## At2g25530 – AFG1-like ATPase family protein, Arabidopsis thaliana

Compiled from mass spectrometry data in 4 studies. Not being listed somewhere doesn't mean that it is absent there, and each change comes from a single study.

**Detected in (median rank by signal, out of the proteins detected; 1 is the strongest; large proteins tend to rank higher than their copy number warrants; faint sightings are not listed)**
• root  #2200 of 6600 (3 studies, 2000 to 4600)
• shoot  #2100 of 5000 (2 studies, 1500 to 2700)
• seed  #4500 of 7800 (1 study)

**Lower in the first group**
• shoots of 14-day-old Arabidopsis thaliana seedlings grown on MS Gelzan plates; proUBQ10::sfGFP-MfnG (OMY-producing) vs wild type: 4-fold (n=3)